## Mus musculus Prelid2 PRELI domain-containing protein 2

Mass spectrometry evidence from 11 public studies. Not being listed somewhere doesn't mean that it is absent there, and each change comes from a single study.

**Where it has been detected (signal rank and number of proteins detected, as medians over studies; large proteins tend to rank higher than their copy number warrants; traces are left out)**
- heart [#2600 of 5200 (4 studies, 1800 to 3300)]
- Hepa 1-6 cells [#4100 of 7800 (1 study)]
- left ventricle [#3400 of 5200 (2 studies, 3100 to 3800)]
- right ventricle [#3400 of 4900 (1 study)]
- cardiomyocytes [#3600 of 5800 (2 studies, 3400 to 3900)]

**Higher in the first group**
- wild-type C. rodentium-attached cells (6 dpi) vs uninfected — EpCAM+ colonic epithelial cells sorted from distal colon of C57BL/6 mice — 1.5× (n=3)

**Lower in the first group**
- Usp30 knockout vs wild type, IL-2 maintained — in vitro activated cytotoxic T lymphocytes from mouse, maintained in IL-2 — 5.8× (n=4)